ccoO-I (Cytochrome c oxidase subunit, cbb3-type), Pseudomonas putida

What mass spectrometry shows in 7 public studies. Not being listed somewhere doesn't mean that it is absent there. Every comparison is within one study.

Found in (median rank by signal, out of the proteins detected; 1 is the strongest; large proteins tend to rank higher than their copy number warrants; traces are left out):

- cultured cells: rank 300 of 2300 (6 studies, 220 to 1200)

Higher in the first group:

- L-malate added to D-alanine vs D-alanine alone — engineered Pseudomonas putida KT2440 strain grown in M9 minimal medium — 1.7× (n=3)
- CRISPRi PP_0368+PP_0528+PP_0812 vs control strain — Pseudomonas putida KT2440 CRISPRi strains engineered for isoprenol production — 3.5× (n=3)
- CRISPRi PP_0368+PP_0751+PP_0812+PP_0815 vs control strain — Pseudomonas putida KT2440 CRISPRi strains engineered for isoprenol production — 2.3× (n=3)
- CRISPRi PP_0368+PP_0751+PP_0812 vs control strain — Pseudomonas putida KT2440 CRISPRi strains engineered for isoprenol production — 2.3× (n=3)
- CRISPRi PP_0368+PP_0751+PP_0813 vs control strain — Pseudomonas putida KT2440 CRISPRi strains engineered for isoprenol production — 2.4× (n=3); this study has 11 more such comparisons
- 50 uM PQQ vs DMSO, start-phase culture — Pseudomonas putida KT2440 cells — 1.6× (n=4)

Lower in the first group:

- p-coumarate added to D-alanine and L-malate vs D-alanine and L-malate alone — engineered Pseudomonas putida KT2440 strain grown in M9 minimal medium — 3.2× (n=3)
- isoprenol vs no isoprenol — Pseudomonas putida KT2440 strain HGL0496 cultured in M9 glucose medium — 11× (n=3)
- isoprenol vs no isoprenol — Pseudomonas putida KT2440 strain HGL0500 cultured in M9 glucose medium — 12× (n=3)
- isoprenol vs no isoprenol — Pseudomonas putida KT2440 strain HGL0638 cultured in M9 glucose medium — 19× (n=3)
- isoprenol vs no isoprenol — Pseudomonas putida KT2440 strain HGL0640 cultured in M9 glucose medium — 3.3× (n=3)